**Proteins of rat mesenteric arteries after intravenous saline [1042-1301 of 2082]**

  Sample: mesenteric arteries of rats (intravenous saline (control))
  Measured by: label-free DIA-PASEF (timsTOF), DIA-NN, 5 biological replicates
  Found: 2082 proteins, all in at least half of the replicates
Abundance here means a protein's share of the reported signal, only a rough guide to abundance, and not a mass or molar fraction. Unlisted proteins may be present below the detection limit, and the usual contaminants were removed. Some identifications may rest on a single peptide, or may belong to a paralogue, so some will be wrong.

| gene name | accession | protein name | abundance (%) | found in |
| --- | --- | --- | --- | --- |
| Arpin | Arpin |  | 0.019 | 5/5 |
| Ptpn11 | P41499 | Tyrosine-protein phosphatase non-receptor type 11 | 0.019 | 5/5 |
| Aga | P30919 | N(4)-(Beta-N-acetylglucosaminyl)-L-asparaginase | 0.019 | 5/5 |
| Mtco2 | Mtco2 |  | 0.019 | 5/5 |
| Cpne3 | Cpne3 |  | 0.019 | 5/5 |
| Alpl | P08289 | Alkaline phosphatase, tissue-nonspecific isozyme | 0.019 | 5/5 |
| Spcs2 | Spcs2 |  | 0.019 | 4/5 |
| Reep5 | B2RZ37 | Receptor expression-enhancing protein 5 | 0.019 | 5/5 |
| Fkbp10 | Fkbp10 |  | 0.019 | 5/5 |
| Igf1 | P08025 | Insulin-like growth factor 1 | 0.019 | 4/5 |
| Mtmr9 | Mtmr9 |  | 0.019 | 4/5 |
| Galnt2 | Galnt2 |  | 0.019 | 5/5 |
| Psmc2 | Q63347 | 26S proteasome regulatory subunit 7 | 0.019 | 5/5 |
| Gpd2 | P35571 | Glycerol-3-phosphate dehydrogenase, mitochondrial | 0.019 | 5/5 |
| Uba3 | Q99MI7 | NEDD8-activating enzyme E1 catalytic subunit | 0.019 | 4/5 |
| Ppp3cb | P20651 | Serine/threonine-protein phosphatase 2B catalytic subunit beta isoform | 0.019 | 4/5 |
| Ankfy1 | Ankfy1 |  | 0.019 | 5/5 |
| Aldoc | P09117 | Fructose-bisphosphate aldolase C | 0.019 | 5/5 |
| Lactb | Lactb |  | 0.019 | 4/5 |
| Ranbp3 | Ranbp3 |  | 0.019 | 4/5 |
| Add3 | Q62847 | Gamma-adducin | 0.018 | 5/5 |
| Pfkp | P47860 | ATP-dependent 6-phosphofructokinase, platelet type | 0.018 | 5/5 |
| Maip1 | Q6AY04 | m-AAA protease-interacting protein 1, mitochondrial | 0.018 | 4/5 |
| Chdh | Q6UPE0 | Choline dehydrogenase, mitochondrial | 0.018 | 5/5 |
| Trip6 | Trip6 |  | 0.018 | 5/5 |
| Psma2 | P17220 | Proteasome subunit alpha type-2 | 0.018 | 5/5 |
| Golga7 | Q6AYQ1 | Golgin subfamily A member 7 | 0.018 | 5/5 |
| Retsat | Q8VHE9 | All-trans-retinol 13,14-reductase | 0.018 | 4/5 |
| Ndufs2 | Q641Y2 | NADH dehydrogenase [ubiquinone] iron-sulfur protein 2, mitochondrial | 0.018 | 5/5 |
| Fam162a | Q4QQV3 | Protein FAM162A | 0.018 | 5/5 |
| Chchd3 | Chchd3 |  | 0.018 | 5/5 |
| Mob2 | Mob2 |  | 0.018 | 4/5 |
| Vldlr | P98166 | Very low-density lipoprotein receptor | 0.018 | 5/5 |
| Adam17 | Q9Z1K9 | Disintegrin and metalloproteinase domain-containing protein 17 | 0.018 | 4/5 |
| Tns2 | Tns2 |  | 0.018 | 5/5 |
| Frzb | Frzb |  | 0.018 | 4/5 |
| Hspa2 | P14659 | Heat shock-related 70 kDa protein 2 | 0.018 | 5/5 |
| Stom | Stom |  | 0.018 | 5/5 |
| Snx2 | Snx2 |  | 0.018 | 5/5 |
| Eif2s2 | Eif2s2 |  | 0.018 | 5/5 |
| Sec23ip | Sec23ip |  | 0.018 | 5/5 |
| Aamdc | Aamdc |  | 0.018 | 5/5 |
| Fam3c | Q810F4 | Protein FAM3C | 0.018 | 3/5 |
| Rpl3 | P21531 | Large ribosomal subunit protein uL3 | 0.018 | 5/5 |
| Cttn | Q66HL2 | Src substrate cortactin | 0.018 | 5/5 |
| Snx6 | Snx6 |  | 0.018 | 5/5 |
| Akr1c9 | P23457 | 3-alpha-hydroxysteroid dehydrogenase | 0.018 | 5/5 |
| Luc7l2 | Luc7l2 |  | 0.018 | 5/5 |
| Speg | Q63638 | Striated muscle-specific serine/threonine-protein kinase | 0.018 | 5/5 |
| Copg2 | D4ABY2 | Coatomer subunit gamma-2 | 0.018 | 5/5 |
| Slc25a46 | Q5EB62 | Mitochondrial outer membrane protein SLC25A46 | 0.018 | 5/5 |
| Elavl1 | B5DF91 | ELAV-like protein 1 | 0.018 | 5/5 |
| Olfml1 | Q66H86 | Olfactomedin-like protein 1 | 0.018 | 4/5 |
| Daam1 | Daam1 |  | 0.018 | 3/5 |
| Pepd | Q5I0D7 | Xaa-Pro dipeptidase | 0.018 | 5/5 |
| Mocs2 | Q6AY59 | Molybdopterin synthase catalytic subunit | 0.018 | 5/5 |
| Atp6v0a1 | P25286 | V-type proton ATPase 116 kDa subunit a 1 | 0.018 | 5/5 |
| Rpe | Rpe |  | 0.017 | 4/5 |
| Ctnnd1 | Ctnnd1 |  | 0.017 | 5/5 |
| Hscb | Hscb |  | 0.017 | 5/5 |
| Macf1 | D3ZHV2 | Microtubule-actin cross-linking factor 1 | 0.017 | 5/5 |
| Fam136a | B0BN94 | Protein FAM136A | 0.017 | 5/5 |
| Txnrd2 | Q9Z0J5 | Thioredoxin reductase 2, mitochondrial | 0.017 | 4/5 |
| Dglucy | Dglucy |  | 0.017 | 5/5 |
| Gpc1 | P35053 | Glypican-1 | 0.017 | 5/5 |
| Impdh2 | E9PU28 | Inosine-5'-monophosphate dehydrogenase 2 | 0.017 | 5/5 |
| Tpp1 | Q9EQV6 | Tripeptidyl-peptidase 1 | 0.017 | 5/5 |
| Nipsnap1 | Nipsnap1 |  | 0.017 | 5/5 |
| LOC100912604 | LOC100912604 |  | 0.017 | 5/5 |
| Ptbp3 | Q9Z118 | Polypyrimidine tract-binding protein 3 | 0.017 | 5/5 |
| Napg | Napg |  | 0.017 | 4/5 |
| Mpc1 | P63031 | Mitochondrial pyruvate carrier 1 | 0.017 | 5/5 |
| Mprip | Q9ERE6 | Myosin phosphatase Rho-interacting protein | 0.017 | 5/5 |
| Stk10 | E9PTG8 | Serine/threonine-protein kinase 10 | 0.017 | 5/5 |
| Psmc1 | P62193 | 26S proteasome regulatory subunit 4 | 0.017 | 5/5 |
| Fkbp5 | Fkbp5 |  | 0.017 | 5/5 |
| Plcd1 | P10688 | 1-phosphatidylinositol 4,5-bisphosphate phosphodiesterase delta-1 | 0.017 | 4/5 |
| Bckdha | P11960 | 2-oxoisovalerate dehydrogenase subunit alpha, mitochondrial | 0.017 | 4/5 |
| Nploc4 | Q9ES54 | Nuclear protein localization protein 4 homolog | 0.017 | 5/5 |
| Map1b | P15205 | Microtubule-associated protein 1B | 0.017 | 5/5 |
| Ndufv1 | Ndufv1 |  | 0.017 | 5/5 |
| Hnrnpf | Q794E4 | Heterogeneous nuclear ribonucleoprotein F | 0.017 | 4/5 |
| Tuba4a | Q5XIF6 | Tubulin alpha-4A chain | 0.017 | 5/5 |
| Anxa7 | Anxa7 |  | 0.017 | 5/5 |
| Erp29 | P52555 | Endoplasmic reticulum resident protein 29 | 0.017 | 5/5 |
| Exoc8 | O54924 | Exocyst complex component 8 | 0.017 | 5/5 |
| Nit2 | Q497B0 | Omega-amidase NIT2 | 0.017 | 5/5 |
| Ak4 | Q9WUS0 | Adenylate kinase 4, mitochondrial | 0.017 | 5/5 |
| Anks1a | Anks1a |  | 0.017 | 5/5 |
| Mccc1 | Q5I0C3 | Methylcrotonoyl-CoA carboxylase subunit alpha, mitochondrial | 0.017 | 5/5 |
| Itgb6 | Q6AYF4 | Integrin beta-6 | 0.017 | 5/5 |
| Csk | P32577 | Tyrosine-protein kinase CSK | 0.017 | 5/5 |
| Tpd52l2 | Q6PCT3 | Tumor protein D54 | 0.017 | 5/5 |
| Map7d2 | D4A4L4 | MAP7 domain-containing protein 2 | 0.017 | 5/5 |
| Ccdc22 | P86182 | Coiled-coil domain-containing protein 22 | 0.017 | 5/5 |
| Oxsr1 | A0A8I5ZNK2 | Serine/threonine-protein kinase OSR1 | 0.017 | 5/5 |
| Cluh | Cluh |  | 0.017 | 4/5 |
| Slc27a5 | Q9ES38 | Long-chain fatty acid transport protein 5 | 0.017 | 3/5 |
| Vps36 | P0C0A2 | Vacuolar protein-sorting-associated protein 36 | 0.017 | 5/5 |
| Gars1 | Q5I0G4 | Glycine--tRNA ligase | 0.017 | 5/5 |
| Tomm70 | Q75Q39 | Mitochondrial import receptor subunit TOM70 | 0.017 | 4/5 |
| Tmpo | Q62733 | Lamina-associated polypeptide 2, isoform beta | 0.016 | 5/5 |
| Tgfb3 | Q07258 | Transforming growth factor beta-3 proprotein | 0.016 | 5/5 |
| Lima1 | F1LR10 | LIM domain and actin-binding protein 1 | 0.016 | 5/5 |
| Arl3 | P37996 | ADP-ribosylation factor-like protein 3 | 0.016 | 5/5 |
| Mief1 | Q5XIS8 | Mitochondrial dynamics protein MID51 | 0.016 | 4/5 |
| Alcam | O35112 | CD166 antigen | 0.016 | 5/5 |
| Acy3 | Q5M876 | N-acyl-aromatic-L-amino acid amidohydrolase (carboxylate-forming) | 0.016 | 5/5 |
| Sparc | P16975 | SPARC | 0.016 | 5/5 |
| Camk2d | P15791 | Calcium/calmodulin-dependent protein kinase type II subunit delta | 0.016 | 5/5 |
| Hectd1 | Hectd1 |  | 0.016 | 3/5 |
| Filip1l | Filip1l |  | 0.016 | 5/5 |
| Glrx | Q9ESH6 | Glutaredoxin-1 | 0.016 | 5/5 |
| Ubqln2 | Ubqln2 |  | 0.016 | 5/5 |
| Rprd1a | Rprd1a |  | 0.016 | 5/5 |
| Atp5md | Atp5md |  | 0.016 | 5/5 |
| Rab3gap1 | P69735 | Rab3 GTPase-activating protein catalytic subunit | 0.016 | 5/5 |
| Rpl15 | P61314 | Large ribosomal subunit protein eL15 | 0.016 | 5/5 |
| Fdx1 | P24483 | Adrenodoxin, mitochondrial | 0.016 | 4/5 |
| Aldh1a3 | Q8K4D8 | Retinaldehyde dehydrogenase 3 | 0.016 | 5/5 |
| Abca8a | Abca8a |  | 0.016 | 5/5 |
| Dync1i2 | Q62871 | Cytoplasmic dynein 1 intermediate chain 2 | 0.016 | 4/5 |
| Syncrip | Q7TP47 | Heterogeneous nuclear ribonucleoprotein Q | 0.016 | 5/5 |
| Lamtor5 | Lamtor5 |  | 0.016 | 4/5 |
| Apob | Q7TMA5 | Apolipoprotein B-100 | 0.016 | 3/5 |
| Hspa12b | Hspa12b |  | 0.016 | 5/5 |
| Commd9 | Commd9 |  | 0.016 | 4/5 |
| Fabp4 | P70623 | Fatty acid-binding protein, adipocyte | 0.016 | 5/5 |
| Lrrc59 | Q5RJR8 | Leucine-rich repeat-containing protein 59 | 0.016 | 4/5 |
| Ociad1 | Q5XIG4 | OCIA domain-containing protein 1 | 0.016 | 5/5 |
| Aldob | P00884 | Fructose-bisphosphate aldolase B | 0.016 | 3/5 |
| Arpc1b | O88656 | Actin-related protein 2/3 complex subunit 1B | 0.016 | 5/5 |
| RGD1310507 | RGD1310507 | Uncharacterized protein | 0.016 | 5/5 |
| Xdh | P22985 | Xanthine dehydrogenase/oxidase | 0.016 | 5/5 |
| P3h1 | Q9R1J8 | Prolyl 3-hydroxylase 1 | 0.016 | 4/5 |
| Pfdn1 | Pfdn1 |  | 0.016 | 5/5 |
| Itgb3 | Q8R2H2 | Integrin beta-3 | 0.016 | 4/5 |
| Psma5 | P34064 | Proteasome subunit alpha type-5 | 0.016 | 5/5 |
| Sf1 | Sf1 |  | 0.016 | 5/5 |
| Ccdc50 | Q810U0 | Coiled-coil domain-containing protein 50 | 0.016 | 5/5 |
| Rab35 | Q5U316 | Ras-related protein Rab-35 | 0.016 | 3/5 |
| Nckap1 | P55161 | Nck-associated protein 1 | 0.016 | 3/5 |
| Rala | P63322 | Ras-related protein Ral-A | 0.016 | 5/5 |
| Acss2 | Acss2 |  | 0.015 | 5/5 |
| Map1s | P0C5W1 | Microtubule-associated protein 1S | 0.015 | 5/5 |
| Slc2a4 | P19357 | Solute carrier family 2, facilitated glucose transporter member 4 | 0.015 | 5/5 |
| Rps26 | P62856 | Small ribosomal subunit protein eS26 | 0.015 | 5/5 |
| Tjp2 | Tjp2 |  | 0.015 | 4/5 |
| Sync | Sync |  | 0.015 | 5/5 |
| Scrib | Scrib |  | 0.015 | 4/5 |
| Galt | P43424 | Galactose-1-phosphate uridylyltransferase | 0.015 | 4/5 |
| Ap1b1 | P52303 | AP-1 complex subunit beta-1 | 0.015 | 4/5 |
| Ssu72 | Q4KLK9 | RNA polymerase II subunit A C-terminal domain phosphatase SSU72 | 0.015 | 5/5 |
| Ppm1b | P35815 | Protein phosphatase 1B | 0.015 | 3/5 |
| Ccn2 | Q9R1E9 | CCN family member 2 | 0.015 | 5/5 |
| LOC100911295 | LOC100911295 |  | 0.015 | 5/5 |
| Psmc6 | Psmc6 |  | 0.015 | 5/5 |
| Tex264 | Tex264 |  | 0.015 | 5/5 |
| Cryz | Q6AYT0 | Quinone oxidoreductase | 0.015 | 3/5 |
| Cfl2 | Cfl2 |  | 0.015 | 5/5 |
| Eif3d | Q6AYK8 | Eukaryotic translation initiation factor 3 subunit D | 0.015 | 5/5 |
| Gstp1 | P04906 | Glutathione S-transferase P | 0.015 | 5/5 |
| Itgb4 | Q64632 | Integrin beta-4 | 0.015 | 5/5 |
| Purb | Q68A21 | Transcriptional regulator protein Pur-beta | 0.015 | 5/5 |
| Rpl11 | P62914 | Large ribosomal subunit protein uL5 | 0.015 | 5/5 |
| Sumf1 | Sumf1 |  | 0.015 | 5/5 |
| Prrc1 | Q3T1I4 | Protein PRRC1 | 0.015 | 5/5 |
| Ate1 | Ate1 |  | 0.015 | 5/5 |
| Mitd1 | Q5I0J5 | MIT domain-containing protein 1 | 0.015 | 4/5 |
| Prkcd | P09215 | Protein kinase C delta type | 0.015 | 4/5 |
| Mtor | P42346 | Serine/threonine-protein kinase mTOR | 0.015 | 5/5 |
| Ehhadh | P07896 | Peroxisomal bifunctional enzyme | 0.015 | 4/5 |
| Farsa | Q505J8 | Phenylalanine--tRNA ligase alpha subunit | 0.015 | 5/5 |
| Lgals8 | Q62665 | Galectin-8 | 0.015 | 5/5 |
| Icam2 | Icam2 |  | 0.015 | 5/5 |
| Ctsa | Ctsa |  | 0.015 | 5/5 |
| Ywhah | P68511 | 14-3-3 protein eta | 0.015 | 5/5 |
| Psip1 | Q812D1 | PC4 and SFRS1-interacting protein | 0.015 | 5/5 |
| Hdgfl3 | Q923W4 | Hepatoma-derived growth factor-related protein 3 | 0.015 | 5/5 |
| H1-4 | P15865 | Histone H1.4 | 0.015 | 3/5 |
| Ak1 | P39069 | Adenylate kinase isoenzyme 1 | 0.015 | 5/5 |
| Fbxo6 | Q923V4 | F-box only protein 6 | 0.015 | 5/5 |
| Lamb1 | Lamb1 |  | 0.015 | 4/5 |
| Zpr1 | Zpr1 |  | 0.015 | 4/5 |
| Mat2b | Q5U2R0 | Methionine adenosyltransferase 2 subunit beta | 0.015 | 5/5 |
| Rbck1 | Q62921 | RanBP-type and C3HC4-type zinc finger-containing protein 1 | 0.015 | 5/5 |
| Rbm39 | Rbm39 |  | 0.015 | 4/5 |
| Tgm2 | Q9WVJ6 | Protein-glutamine gamma-glutamyltransferase 2 | 0.015 | 5/5 |
| Arhgdia | Q5XI73 | Rho GDP-dissociation inhibitor 1 | 0.015 | 5/5 |
| Fkbp3 | Fkbp3 |  | 0.015 | 4/5 |
| Fech | Fech |  | 0.015 | 5/5 |
| Ampd2 | Q02356 | AMP deaminase 2 | 0.015 | 5/5 |
| Ndufa4 | Ndufa4 |  | 0.015 | 5/5 |
| Cstb | P01041 | Cystatin-B | 0.015 | 5/5 |
| Snrpg | Snrpg |  | 0.015 | 5/5 |
| Aldh1a1 | P51647 | Aldehyde dehydrogenase 1A1 | 0.014 | 5/5 |
| Mrps28 | Mrps28 |  | 0.014 | 5/5 |
| Apoc2 | G3V8D4 | Apolipoprotein C-II | 0.014 | 4/5 |
| Nars | Nars |  | 0.014 | 5/5 |
| Ces1d | P16303 | Carboxylesterase 1D | 0.014 | 4/5 |
| Prpf8 | Prpf8 |  | 0.014 | 4/5 |
| Ndufa1 | Ndufa1 |  | 0.014 | 5/5 |
| L2hgdh | L2hgdh |  | 0.014 | 4/5 |
| Rpsa | P38983 | Small ribosomal subunit protein uS2 | 0.014 | 5/5 |
| Lars | Lars |  | 0.014 | 5/5 |
| Srsf6 | G3V6S8 | Serine/arginine-rich splicing factor 6 | 0.014 | 5/5 |
| Col6a1 | Col6a1 |  | 0.014 | 4/5 |
| ENSRNOG00000048371 | ENSRNOG00000048371 |  | 0.014 | 5/5 |
| Prkar2b | P12369 | cAMP-dependent protein kinase type II-beta regulatory subunit | 0.014 | 5/5 |
| Nup98 | P49793 | Nuclear pore complex protein Nup98-Nup96 | 0.014 | 4/5 |
| Apool | Apool |  | 0.014 | 5/5 |
| Ndufs4 | Q5XIF3 | NADH dehydrogenase [ubiquinone] iron-sulfur protein 4, mitochondrial | 0.014 | 5/5 |
| Map7d1 | A0A8I5ZM56 | MAP7 domain-containing protein 1 | 0.014 | 5/5 |
| Plcb3 | Q99JE6 | 1-phosphatidylinositol 4,5-bisphosphate phosphodiesterase beta-3 | 0.014 | 4/5 |
| Pir | Q5M827 | Pirin | 0.014 | 5/5 |
| Rack1 | P63245 | Small ribosomal subunit protein RACK1 | 0.014 | 5/5 |
| Epn2 | Q9Z1Z3 | Epsin-2 | 0.014 | 5/5 |
| Fam107b | Q5U4F3 | Protein FAM107B | 0.014 | 5/5 |
| Hsd17b4 | P97852 | Peroxisomal multifunctional enzyme type 2 | 0.014 | 4/5 |
| Man2b1 | Man2b1 |  | 0.014 | 4/5 |
| Rsu1 | Rsu1 |  | 0.014 | 5/5 |
| Commd2 | Commd2 |  | 0.014 | 4/5 |
| Hmgcs2 | P22791 | Hydroxymethylglutaryl-CoA synthase, mitochondrial | 0.014 | 5/5 |
| Aars1 | P50475 | Alanine--tRNA ligase, cytoplasmic | 0.014 | 5/5 |
| Tdrd7 | Q9R1R4 | Tudor domain-containing protein 7 | 0.014 | 4/5 |
| Ubl5 | Ubl5 |  | 0.014 | 5/5 |
| P4ha1 | P54001 | Prolyl 4-hydroxylase subunit alpha-1 | 0.014 | 5/5 |
| Map6 | Q63560 | Microtubule-associated protein 6 | 0.014 | 5/5 |
| Pycr3 | Q5PQJ6 | Pyrroline-5-carboxylate reductase 3 | 0.014 | 4/5 |
| Rpn2 | P25235 | Dolichyl-diphosphooligosaccharide--protein glycosyltransferase subunit 2 | 0.014 | 4/5 |
| LOC100912599 | LOC100912599 |  | 0.014 | 5/5 |
| Sntb2 | Sntb2 |  | 0.014 | 5/5 |
| Plin3 | Plin3 |  | 0.014 | 5/5 |
| Arpc5 | Q4KLF8 | Actin-related protein 2/3 complex subunit 5 | 0.014 | 5/5 |
| Atg3 | Q6AZ50 | Ubiquitin-like-conjugating enzyme ATG3 | 0.014 | 5/5 |
| Atp2a3 | P18596 | Sarcoplasmic/endoplasmic reticulum calcium ATPase 3 | 0.014 | 5/5 |
| Epb41l3 | Epb41l3 |  | 0.014 | 5/5 |
| Ganab | Ganab |  | 0.014 | 4/5 |
| ENSRNOG00000014275 | ENSRNOG00000014275 |  | 0.014 | 4/5 |
| Slc44a2 | B4F795 | Choline transporter-like protein 2 | 0.014 | 4/5 |
| Ostf1 | Q6P686 | Osteoclast-stimulating factor 1 | 0.014 | 5/5 |
| Stau1 | Stau1 |  | 0.014 | 4/5 |
| Phldb1 | Q63312 | Pleckstrin homology-like domain family B member 1 | 0.014 | 5/5 |
| Vbp1 | Vbp1 |  | 0.014 | 5/5 |
| Pcbp2 | Pcbp2 |  | 0.014 | 3/5 |
| Dctn3 | Dctn3 |  | 0.014 | 4/5 |
| Ces2g | Ces2g |  | 0.014 | 5/5 |
| Scrn1 | Q6AY84 | Secernin-1 | 0.014 | 5/5 |
| Dus2 | Dus2 |  | 0.014 | 4/5 |
| Cd14 | Q63691 | Monocyte differentiation antigen CD14 | 0.014 | 5/5 |
| Acat1 | P17764 | Acetyl-CoA acetyltransferase, mitochondrial | 0.014 | 5/5 |
| Golim4 | Q5BJK8 | Golgi integral membrane protein 4 | 0.014 | 5/5 |
| Caprin1 | Q5M9G3 | Caprin-1 | 0.014 | 4/5 |
| Galk1 | Galk1 |  | 0.014 | 4/5 |
| Pea15 | Q5U318 | Astrocytic phosphoprotein PEA-15 | 0.014 | 4/5 |
| Loxl1 | Loxl1 |  | 0.014 | 4/5 |
| Fcgrt | P13599 | IgG receptor FcRn large subunit p51 | 0.014 | 4/5 |
| Ccdc93 | Q5BJT7 | Coiled-coil domain-containing protein 93 | 0.013 | 4/5 |
| Rgn | Q03336 | Regucalcin | 0.013 | 5/5 |
| Psmf1 | Q5XIU5 | Proteasome inhibitor PI31 subunit | 0.013 | 5/5 |